**THUMP domain containing 1 (Thumpd1), Rattus norvegicus**

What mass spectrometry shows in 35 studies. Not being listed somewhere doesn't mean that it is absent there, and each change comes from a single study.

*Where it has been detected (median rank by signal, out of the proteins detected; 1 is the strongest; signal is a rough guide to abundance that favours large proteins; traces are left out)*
• R28 cells	rank 660 of 4200 (1 study)
• neurointermediate lobe of pituitary	rank 980 of 7400 (2 studies, 900 to 1100)
• cultured neuronal cells	rank 1100 of 6300 (1 study)
• thymus	rank 960 of 3800 (1 study)
• INS-1E cells	rank 1600 of 10000 (1 study)
• lung	rank 1700 of 7600 (2 studies, 1200 to 2100)
• prostate	rank 1300 of 3900 (1 study)
• right atrium	rank 1700 of 5700 (1 study)
• submandibular gland	rank 1600 of 4700 (1 study)
• testis	rank 1700 of 5600 (1 study)
• frontal cortex	rank 1800 of 5800 (2 studies, 1400 to 2200)
• left atrium	rank 1800 of 5600 (1 study)
• liver	rank 2000 of 5600 (2 studies, 1500 to 2400)
• ovary	rank 1300 of 2400 (1 study)
• kidney tubules	rank 2100 of 5900 (1 study)
• NR8383 cells	rank 2300 of 6000 (1 study)
• right ventricle	rank 2200 of 5300 (1 study)
• kidney	rank 2600 of 7300 (3 studies, 1900 to 3600)
• spermatocytes	rank 2000 of 4300 (1 study)
• heart	rank 2300 of 5500 (2 studies, 2200 to 2500)
• cardiomyocytes	rank 2200 of 4700 (2 studies, 2100 to 2300)
• glomerulus	rank 2600 of 6200 (1 study)
• oligodendrocyte precursor cells	rank 2000 of 3400 (1 study)
• left ventricle	rank 2600 of 5400 (1 study)
• spermatids	rank 2300 of 4200 (1 study)
• astrocytes	rank 2200 of 3700 (1 study)
• cerebellum molecular layer	rank 2800 of 5100 (1 study)
• hippocampus	rank 2900 of 5200 (4 studies, 2100 to 3400)
• bone marrow mesenchymal stromal cells	rank 3500 of 7300 (1 study)
• Sertoli cells	rank 3000 of 4400 (1 study)
• INS-1 cells	rank 3500 of 5000 (1 study)
• brain	rank 3900 of 6100 (2 studies, 2500 to 5200)

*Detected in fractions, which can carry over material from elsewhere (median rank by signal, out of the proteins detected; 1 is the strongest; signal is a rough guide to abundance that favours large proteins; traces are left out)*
• INS-1E cells, cytoplasm	rank 760 of 6800 (1 study)
• cultured neuronal cells, culture medium	rank 510 of 2900 (1 study)

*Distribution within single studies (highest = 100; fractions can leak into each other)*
• right atrium 100, left atrium 80, right ventricle 70, left ventricle 40
• fractions of INS-1E cells: cytoplasm 100, whole 31, membranes 5, nucleus 2

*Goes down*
• angiotumoroids of primary rat breast tumor cells co-cultured with adipose-derived microvascular fragments in low-attachment culture vs spheroids of primary rat breast tumor cells grown in low-attachment culture; angiotumoroid (tumor cells plus microvascular fragments) vs tumor cell spheroid: 1.6-fold (n=4)
• angiotumoroids of primary rat breast tumor cells co-cultured with adipose-derived microvascular fragments in low-attachment culture vs spheroids of rat adipose-derived microvascular fragments grown in low-attachment culture; angiotumoroid (tumor cells plus microvascular fragments) vs microvascular fragment spheroid: 1.6-fold (n=4)

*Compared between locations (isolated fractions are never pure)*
• Rattus norvegicus INS-1E cells; cytoplasm vs total lysate: 2.4-fold higher (n=3)
• Rattus norvegicus INS-1E cells; membrane fraction vs total lysate: 7.1-fold lower (n=3)
• Rattus norvegicus INS-1E cells; nucleus vs total lysate: 13-fold lower (n=3)
• heart tissue of rats; left atrium vs left ventricle: 2-fold higher (n=3)